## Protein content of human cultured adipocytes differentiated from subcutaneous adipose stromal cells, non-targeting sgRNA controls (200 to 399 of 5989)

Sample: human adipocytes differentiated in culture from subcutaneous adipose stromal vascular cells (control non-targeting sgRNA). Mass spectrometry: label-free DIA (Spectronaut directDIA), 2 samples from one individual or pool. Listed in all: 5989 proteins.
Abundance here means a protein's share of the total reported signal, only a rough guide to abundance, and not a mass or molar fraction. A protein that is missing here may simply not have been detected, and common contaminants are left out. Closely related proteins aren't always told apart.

{"gene": "NUTF2", "description": "Nuclear transport factor 2", "abundance (%)": 0.086}
{"gene": "PRDX1", "description": "Peroxiredoxin-1", "abundance (%)": 0.085}
{"gene": "DLAT", "description": "Dihydrolipoyllysine-residue acetyltransferase component of pyruvate dehydrogenase complex, mitochondrial", "abundance (%)": 0.083}
{"gene": "SOD2", "description": "Superoxide dismutase [Mn], mitochondrial", "abundance (%)": 0.083}
{"gene": "SERPINB6", "description": "Serpin B6", "abundance (%)": 0.083}
{"gene": "GAA", "description": "Lysosomal alpha-glucosidase", "abundance (%)": 0.083}
{"gene": "VAT1", "description": "Synaptic vesicle membrane protein VAT-1 homolog", "abundance (%)": 0.083}
{"gene": "RPS3", "description": "Small ribosomal subunit protein uS3", "abundance (%)": 0.082}
{"gene": "LGALS3", "description": "Galectin-3", "abundance (%)": 0.082}
{"gene": "RPL15", "description": "Large ribosomal subunit protein eL15", "abundance (%)": 0.082}
{"gene": "TUBB6", "description": "Tubulin beta-6 chain", "abundance (%)": 0.08}
{"gene": "CMPK1", "description": "UMP-CMP kinase", "abundance (%)": 0.079}
{"gene": "ARHGAP1", "description": "Rho GTPase-activating protein 1", "abundance (%)": 0.079}
{"gene": "MYL12B/MYL12A", "description": "Myosin regulatory light chain 12B", "abundance (%)": 0.079}
{"gene": "SSR1", "description": "Translocon-associated protein subunit alpha", "abundance (%)": 0.078}
{"gene": "RPL26", "description": "Large ribosomal subunit protein uL24", "abundance (%)": 0.078}
{"gene": "SEPTIN2", "description": "Septin-2", "abundance (%)": 0.078}
{"gene": "COX6C", "description": "Cytochrome c oxidase subunit 6C", "abundance (%)": 0.077}
{"gene": "APEX1", "description": "DNA repair nuclease/redox regulator APEX1", "abundance (%)": 0.077}
{"gene": "RCN3", "description": "Reticulocalbin-3", "abundance (%)": 0.076}
{"gene": "PGAM1", "description": "Phosphoglycerate mutase 1", "abundance (%)": 0.076}
{"gene": "HNRNPU", "description": "Heterogeneous nuclear ribonucleoprotein U", "abundance (%)": 0.075}
{"gene": "MGST3", "description": "Glutathione S-transferase 3, mitochondrial", "abundance (%)": 0.075}
{"gene": "GLUD1", "description": "Glutamate dehydrogenase 1, mitochondrial", "abundance (%)": 0.075}
{"gene": "EHD1", "description": "EH domain-containing protein 1", "abundance (%)": 0.074}
{"gene": "ECHS1", "description": "Enoyl-CoA hydratase, mitochondrial", "abundance (%)": 0.074}
{"gene": "PDIA6", "description": "Protein disulfide-isomerase A6", "abundance (%)": 0.074}
{"gene": "CTSK", "description": "Cathepsin K", "abundance (%)": 0.073}
{"gene": "RPL14", "description": "Large ribosomal subunit protein eL14", "abundance (%)": 0.073}
{"gene": "GSTM3", "description": "Glutathione S-transferase Mu 3", "abundance (%)": 0.073}
{"gene": "PEPD", "description": "Xaa-Pro dipeptidase", "abundance (%)": 0.072}
{"gene": "NPTN", "description": "Neuroplastin", "abundance (%)": 0.072}
{"gene": "TST", "description": "Thiosulfate sulfurtransferase", "abundance (%)": 0.072}
{"gene": "HNRNPR", "description": "Heterogeneous nuclear ribonucleoprotein R", "abundance (%)": 0.071}
{"gene": "PSAT1", "description": "Phosphoserine aminotransferase", "abundance (%)": 0.071}
{"gene": "KCTD12", "description": "BTB/POZ domain-containing protein KCTD12", "abundance (%)": 0.071}
{"gene": "RAP1B", "description": "Ras-related protein Rap-1b", "abundance (%)": 0.071}
{"gene": "FAM162A", "description": "Protein FAM162A", "abundance (%)": 0.071}
{"gene": "FERMT2", "description": "Fermitin family homolog 2", "abundance (%)": 0.071}
{"gene": "LMAN1", "description": "Protein ERGIC-53", "abundance (%)": 0.07}
{"gene": "SRI", "description": "Sorcin", "abundance (%)": 0.07}
{"gene": "LAMTOR5", "description": "Ragulator complex protein LAMTOR5", "abundance (%)": 0.07}
{"gene": "LDHB", "description": "L-lactate dehydrogenase B chain", "abundance (%)": 0.07}
{"gene": "ASS1", "description": "Argininosuccinate synthase", "abundance (%)": 0.07}
{"gene": "RPSA", "description": "Small ribosomal subunit protein uS2", "abundance (%)": 0.069}
{"gene": "DHX9", "description": "ATP-dependent RNA helicase A", "abundance (%)": 0.069}
{"gene": "CKB", "description": "Creatine kinase B-type", "abundance (%)": 0.069}
{"gene": "RPS25", "description": "Small ribosomal subunit protein eS25", "abundance (%)": 0.069}
{"gene": "BCAT2", "description": "Branched-chain-amino-acid aminotransferase, mitochondrial", "abundance (%)": 0.069}
{"gene": "ADH5", "description": "Alcohol dehydrogenase class-3", "abundance (%)": 0.069}
{"gene": "EIF4A1", "description": "Eukaryotic initiation factor 4A-I", "abundance (%)": 0.068}
{"gene": "AK5", "description": "Adenylate kinase isoenzyme 5", "abundance (%)": 0.068}
{"gene": "ATP5PO", "description": "ATP synthase peripheral stalk subunit OSCP, mitochondrial", "abundance (%)": 0.068}
{"gene": "EMP3", "description": "Isoform of P54852, Epithelial membrane protein 3", "abundance (%)": 0.068}
{"gene": "VCP", "description": "Transitional endoplasmic reticulum ATPase", "abundance (%)": 0.068}
{"gene": "PSMA3", "description": "Proteasome subunit alpha type-3", "abundance (%)": 0.068}
{"gene": "PPP2R1A", "description": "Serine/threonine-protein phosphatase 2A 65 kDa regulatory subunit A alpha isoform", "abundance (%)": 0.067}
{"gene": "RCN1", "description": "Reticulocalbin-1", "abundance (%)": 0.067}
{"gene": "ACADM", "description": "Medium-chain specific acyl-CoA dehydrogenase, mitochondrial", "abundance (%)": 0.067}
{"gene": "TMED9", "description": "Transmembrane emp24 domain-containing protein 9", "abundance (%)": 0.067}
{"gene": "NME2", "description": "Nucleoside diphosphate kinase B", "abundance (%)": 0.067}
{"gene": "ALDH2", "description": "Aldehyde dehydrogenase, mitochondrial", "abundance (%)": 0.067}
{"gene": "SURF4", "description": "Surfeit locus protein 4", "abundance (%)": 0.066}
{"gene": "YWHAG", "description": "14-3-3 protein gamma", "abundance (%)": 0.066}
{"gene": "PC", "description": "Pyruvate carboxylase, mitochondrial", "abundance (%)": 0.066}
{"gene": "FH", "description": "Fumarate hydratase, mitochondrial", "abundance (%)": 0.065}
{"gene": "YWHAB", "description": "14-3-3 protein beta/alpha", "abundance (%)": 0.065}
{"gene": "HNRNPUL2", "description": "Heterogeneous nuclear ribonucleoprotein U-like protein 2", "abundance (%)": 0.065}
{"gene": "TPM3", "description": "Isoform of P06753, Tropomyosin alpha-3 chain", "abundance (%)": 0.065}
{"gene": "CCT4", "description": "T-complex protein 1 subunit delta", "abundance (%)": 0.065}
{"gene": "COLGALT1", "description": "Procollagen galactosyltransferase 1", "abundance (%)": 0.064}
{"gene": "P4HA2", "description": "Prolyl 4-hydroxylase subunit alpha-2", "abundance (%)": 0.064}
{"gene": "SNX9", "description": "Sorting nexin-9", "abundance (%)": 0.063}
{"gene": "CPQ", "description": "Carboxypeptidase Q", "abundance (%)": 0.063}
{"gene": "ITPA", "description": "Inosine triphosphate pyrophosphatase", "abundance (%)": 0.063}
{"gene": "WARS1", "description": "Tryptophan--tRNA ligase, cytoplasmic", "abundance (%)": 0.062}
{"gene": "AKR1C3", "description": "Aldo-keto reductase family 1 member C3", "abundance (%)": 0.062}
{"gene": "AARS1", "description": "Alanine--tRNA ligase, cytoplasmic", "abundance (%)": 0.062}
{"gene": "DLST", "description": "Dihydrolipoyllysine-residue succinyltransferase component of 2-oxoglutarate dehydrogenase complex, mitochondrial", "abundance (%)": 0.062}
{"gene": "ACSF2", "description": "Medium-chain acyl-CoA ligase ACSF2, mitochondrial", "abundance (%)": 0.062}
{"gene": "ACSS2", "description": "Acetyl-coenzyme A synthetase, cytoplasmic", "abundance (%)": 0.062}
{"gene": "NAGK", "description": "N-acetyl-D-glucosamine kinase", "abundance (%)": 0.062}
{"gene": "VAPA", "description": "Vesicle-associated membrane protein-associated protein A", "abundance (%)": 0.062}
{"gene": "PSMD5", "description": "26S proteasome non-ATPase regulatory subunit 5", "abundance (%)": 0.061}
{"gene": "FKBP10", "description": "Peptidyl-prolyl cis-trans isomerase FKBP10", "abundance (%)": 0.061}
{"gene": "SSR4", "description": "Translocon-associated protein subunit delta", "abundance (%)": 0.061}
{"gene": "ERP29", "description": "Endoplasmic reticulum resident protein 29", "abundance (%)": 0.061}
{"gene": "HNRNPAB", "description": "Heterogeneous nuclear ribonucleoprotein A/B", "abundance (%)": 0.061}
{"gene": "PRXL2A", "description": "Peroxiredoxin-like 2A", "abundance (%)": 0.061}
{"gene": "GFPT1", "description": "Glutamine--fructose-6-phosphate aminotransferase [isomerizing] 1", "abundance (%)": 0.06}
{"gene": "FKBP1A", "description": "Peptidyl-prolyl cis-trans isomerase FKBP1A", "abundance (%)": 0.06}
{"gene": "SND1", "description": "Staphylococcal nuclease domain-containing protein 1", "abundance (%)": 0.06}
{"gene": "AK3", "description": "GTP:AMP phosphotransferase AK3, mitochondrial", "abundance (%)": 0.06}
{"gene": "UQCRB", "description": "Cytochrome b-c1 complex subunit 7", "abundance (%)": 0.06}
{"gene": "HINT1", "description": "Adenosine 5'-monophosphoramidase HINT1", "abundance (%)": 0.06}
{"gene": "ITGB1", "description": "Integrin beta-1", "abundance (%)": 0.06}
{"gene": "TMEM43", "description": "Transmembrane protein 43", "abundance (%)": 0.059}
{"gene": "UQCRQ", "description": "Cytochrome b-c1 complex subunit 8", "abundance (%)": 0.059}
{"gene": "HNRNPK", "description": "Heterogeneous nuclear ribonucleoprotein K", "abundance (%)": 0.059}
{"gene": "PYGL", "description": "Glycogen phosphorylase, liver form", "abundance (%)": 0.059}
{"gene": "CHSY1", "description": "Chondroitin sulfate synthase 1", "abundance (%)": 0.059}
{"gene": "ATIC", "description": "Bifunctional purine biosynthesis protein ATIC", "abundance (%)": 0.059}
{"gene": "CAPG", "description": "Macrophage-capping protein", "abundance (%)": 0.059}
{"gene": "GSN", "description": "Gelsolin", "abundance (%)": 0.059}
{"gene": "GSTM1", "description": "Glutathione S-transferase Mu 1", "abundance (%)": 0.058}
{"gene": "RPS17", "description": "Small ribosomal subunit protein eS17", "abundance (%)": 0.058}
{"gene": "ARPC3", "description": "Actin-related protein 2/3 complex subunit 3", "abundance (%)": 0.058}
{"gene": "GET3", "description": "ATPase GET3", "abundance (%)": 0.057}
{"gene": "PGLS", "description": "6-phosphogluconolactonase", "abundance (%)": 0.056}
{"gene": "RPS12", "description": "Small ribosomal subunit protein eS12", "abundance (%)": 0.056}
{"gene": "PDGFRB", "description": "Platelet-derived growth factor receptor beta", "abundance (%)": 0.056}
{"gene": "AKR7A2", "description": "Aflatoxin B1 aldehyde reductase member 2", "abundance (%)": 0.056}
{"gene": "APRT", "description": "Adenine phosphoribosyltransferase", "abundance (%)": 0.056}
{"gene": "EIF3C", "description": "Eukaryotic translation initiation factor 3 subunit C", "abundance (%)": 0.056}
{"gene": "ERGIC1", "description": "Endoplasmic reticulum-Golgi intermediate compartment protein 1", "abundance (%)": 0.055}
{"gene": "IPO5", "description": "Importin-5", "abundance (%)": 0.055}
{"gene": "PCBP2", "description": "Poly(rC)-binding protein 2", "abundance (%)": 0.055}
{"gene": "ACOT1", "description": "Acyl-coenzyme A thioesterase 1", "abundance (%)": 0.055}
{"gene": "FKBP9", "description": "Peptidyl-prolyl cis-trans isomerase FKBP9", "abundance (%)": 0.055}
{"gene": "IDH2", "description": "Isocitrate dehydrogenase [NADP], mitochondrial", "abundance (%)": 0.055}
{"gene": "GBA1", "description": "Lysosomal acid glucosylceramidase", "abundance (%)": 0.054}
{"gene": "RPLP0", "description": "Large ribosomal subunit protein uL10", "abundance (%)": 0.054}
{"gene": "UBE2N", "description": "Ubiquitin-conjugating enzyme E2 N", "abundance (%)": 0.054}
{"gene": "NNT", "description": "NAD(P) transhydrogenase, mitochondrial", "abundance (%)": 0.054}
{"gene": "PHB2", "description": "Prohibitin-2", "abundance (%)": 0.054}
{"gene": "CCT6A", "description": "T-complex protein 1 subunit zeta", "abundance (%)": 0.053}
{"gene": "ECH1", "description": "Delta(3,5)-Delta(2,4)-dienoyl-CoA isomerase, mitochondrial", "abundance (%)": 0.053}
{"gene": "PNPO", "description": "Pyridoxine-5'-phosphate oxidase", "abundance (%)": 0.053}
{"gene": "ERP44", "description": "Endoplasmic reticulum resident protein 44", "abundance (%)": 0.053}
{"gene": "LAMTOR1", "description": "Ragulator complex protein LAMTOR1", "abundance (%)": 0.053}
{"gene": "ASPH", "description": "Aspartyl/asparaginyl beta-hydroxylase", "abundance (%)": 0.053}
{"gene": "ACAT1", "description": "Acetyl-CoA acetyltransferase, mitochondrial", "abundance (%)": 0.053}
{"gene": "PRKCSH", "description": "Glucosidase 2 subunit beta", "abundance (%)": 0.052}
{"gene": "HMGB1", "description": "High mobility group protein B1", "abundance (%)": 0.052}
{"gene": "ACACB", "description": "Acetyl-CoA carboxylase 2", "abundance (%)": 0.052}
{"gene": "ITGAV", "description": "Integrin alpha-V", "abundance (%)": 0.052}
{"gene": "DENND10P1", "description": "Putative DENN domain-containing protein 10 B", "abundance (%)": 0.052}
{"gene": "SLC4A5", "description": "Electrogenic sodium bicarbonate cotransporter 4", "abundance (%)": 0.052}
{"gene": "NPEPPS", "description": "Puromycin-sensitive aminopeptidase", "abundance (%)": 0.052}
{"gene": "SPARC", "description": "SPARC", "abundance (%)": 0.051}
{"gene": "CYCS", "description": "Cytochrome c", "abundance (%)": 0.051}
{"gene": "TMT1A", "description": "Thiol S-methyltransferase TMT1A", "abundance (%)": 0.051}
{"gene": "SET", "description": "Protein SET", "abundance (%)": 0.051}
{"gene": "NT5E", "description": "5'-nucleotidase", "abundance (%)": 0.051}
{"gene": "PDHA1", "description": "Pyruvate dehydrogenase E1 component subunit alpha, somatic form, mitochondrial", "abundance (%)": 0.051}
{"gene": "ANP32A", "description": "Acidic leucine-rich nuclear phosphoprotein 32 family member A", "abundance (%)": 0.051}
{"gene": "RPS7", "description": "Small ribosomal subunit protein eS7", "abundance (%)": 0.051}
{"gene": "PHB1", "description": "Prohibitin 1", "abundance (%)": 0.051}
{"gene": "ARPC2", "description": "Actin-related protein 2/3 complex subunit 2", "abundance (%)": 0.051}
{"gene": "DDX3X", "description": "Isoform of O00571, RNA helicase", "abundance (%)": 0.05}
{"gene": "ENSG00000260342", "description": "ENSG00000260342 readthrough, 40S ribosomal protein S15a", "abundance (%)": 0.05}
{"gene": "HNRNPA3", "description": "Heterogeneous nuclear ribonucleoprotein A3", "abundance (%)": 0.05}
{"gene": "AIFM1", "description": "Apoptosis-inducing factor 1, mitochondrial", "abundance (%)": 0.05}
{"gene": "SNU13", "description": "Isoform of P55769, Ribonucloprotein", "abundance (%)": 0.05}
{"gene": "ATP5MK", "description": "ATP synthase F(0) complex subunit k, mitochondrial", "abundance (%)": 0.05}
{"gene": "COX6A1", "description": "Cytochrome c oxidase subunit 6A1, mitochondrial", "abundance (%)": 0.05}
{"gene": "CCT3", "description": "T-complex protein 1 subunit gamma", "abundance (%)": 0.049}
{"gene": "CARHSP1", "description": "Calcium-regulated heat-stable protein 1", "abundance (%)": 0.049}
{"gene": "MSN", "description": "Moesin", "abundance (%)": 0.049}
{"gene": "SPTAN1", "description": "Spectrin alpha chain, non-erythrocytic 1", "abundance (%)": 0.049}
{"gene": "FABP3", "description": "Fatty acid-binding protein, heart", "abundance (%)": 0.049}
{"gene": "DPP7", "description": "Dipeptidyl peptidase 2", "abundance (%)": 0.049}
{"gene": "TLN2", "description": "Talin-2", "abundance (%)": 0.049}
{"gene": "RPN2", "description": "Dolichyl-diphosphooligosaccharide--protein glycosyltransferase subunit 2", "abundance (%)": 0.049}
{"gene": "HEXA", "description": "Beta-hexosaminidase subunit alpha", "abundance (%)": 0.049}
{"gene": "ATP5PB", "description": "ATP synthase peripheral stalk subunit b, mitochondrial", "abundance (%)": 0.048}
{"gene": "RPL38", "description": "Large ribosomal subunit protein eL38", "abundance (%)": 0.048}
{"gene": "RPL18A", "description": "Large ribosomal subunit protein eL20", "abundance (%)": 0.048}
{"gene": "RPL9", "description": "Large ribosomal subunit protein uL6", "abundance (%)": 0.048}
{"gene": "CFL1", "description": "Cofilin-1", "abundance (%)": 0.048}
{"gene": "PSMD8", "description": "26S proteasome non-ATPase regulatory subunit 8", "abundance (%)": 0.048}
{"gene": "VPS29", "description": "Vacuolar protein sorting-associated protein 29", "abundance (%)": 0.047}
{"gene": "AP2S1", "description": "AP-2 complex subunit sigma", "abundance (%)": 0.047}
{"gene": "SNRPB/SNRPN", "description": "Small nuclear ribonucleoprotein-associated proteins B and B'", "abundance (%)": 0.047}
{"gene": "PSMD1", "description": "26S proteasome non-ATPase regulatory subunit 1", "abundance (%)": 0.047}
{"gene": "HSPA9", "description": "Stress-70 protein, mitochondrial", "abundance (%)": 0.047}
{"gene": "PCK1", "description": "Phosphoenolpyruvate carboxykinase, cytosolic [GTP]", "abundance (%)": 0.047}
{"gene": "ATP5F1C", "description": "ATP synthase F(1) complex subunit gamma, mitochondrial", "abundance (%)": 0.047}
{"gene": "SAMHD1", "description": "Deoxynucleoside triphosphate triphosphohydrolase SAMHD1", "abundance (%)": 0.047}
{"gene": "ATP5MJ", "description": "ATP synthase F(0) complex subunit j, mitochondrial", "abundance (%)": 0.047}
{"gene": "EIF3F", "description": "Eukaryotic translation initiation factor 3 subunit F", "abundance (%)": 0.046}
{"gene": "ETFA", "description": "Electron transfer flavoprotein subunit alpha, mitochondrial", "abundance (%)": 0.046}
{"gene": "CAPNS1", "description": "Calpain small subunit 1", "abundance (%)": 0.046}
{"gene": "SRSF1", "description": "Serine/arginine-rich splicing factor 1", "abundance (%)": 0.046}
{"gene": "GORASP2", "description": "Golgi reassembly-stacking protein 2", "abundance (%)": 0.046}
{"gene": "KPNA4", "description": "Importin subunit alpha-3", "abundance (%)": 0.046}
{"gene": "RTRAF", "description": "RNA transcription, translation and transport factor protein", "abundance (%)": 0.046}
{"gene": "PTGES3", "description": "Prostaglandin E synthase 3", "abundance (%)": 0.046}
{"gene": "TUBA1C", "description": "Isoform of Q9BQE3, Tubulin alpha chain", "abundance (%)": 0.046}
{"gene": "DDX1", "description": "ATP-dependent RNA helicase DDX1", "abundance (%)": 0.045}
{"gene": "HIBADH", "description": "3-hydroxyisobutyrate dehydrogenase, mitochondrial", "abundance (%)": 0.045}
{"gene": "RAN", "description": "GTP-binding nuclear protein Ran", "abundance (%)": 0.045}
{"gene": "NDUFS2", "description": "NADH dehydrogenase [ubiquinone] iron-sulfur protein 2, mitochondrial", "abundance (%)": 0.045}
{"gene": "MEST", "description": "Mesoderm-specific transcript homolog protein", "abundance (%)": 0.045}
{"gene": "HADH", "description": "Hydroxyacyl-coenzyme A dehydrogenase, mitochondrial", "abundance (%)": 0.045}
{"gene": "NIPSNAP3A", "description": "Protein NipSnap homolog 3A", "abundance (%)": 0.045}
{"gene": "CTSA", "description": "Lysosomal protective protein", "abundance (%)": 0.045}
{"gene": "ARPC5", "description": "Actin-related protein 2/3 complex subunit 5", "abundance (%)": 0.044}
{"gene": "INS", "description": "Insulin", "abundance (%)": 0.044}
{"gene": "MYO1D", "description": "Unconventional myosin-Id", "abundance (%)": 0.044}